# fbn2b (Fibrillin 2b) in Danio rerio

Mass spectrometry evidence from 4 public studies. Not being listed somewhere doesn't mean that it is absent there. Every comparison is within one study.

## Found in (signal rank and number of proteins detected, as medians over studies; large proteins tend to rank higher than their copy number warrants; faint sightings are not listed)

- larva: #200 of 1300 (1 study)
- embryo: #770 of 1500 (1 study)
- larval trunk: #3000 of 5700 (1 study)

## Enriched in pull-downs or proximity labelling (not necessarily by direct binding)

- ventricles of adult zebrafish hearts | fully decellularized vs native whole ventricles | quantified only in fully decellularized (n=3)
- ventricles of adult zebrafish hearts | half-decellularized vs native whole ventricles | quantified only in half decellularized (n=3)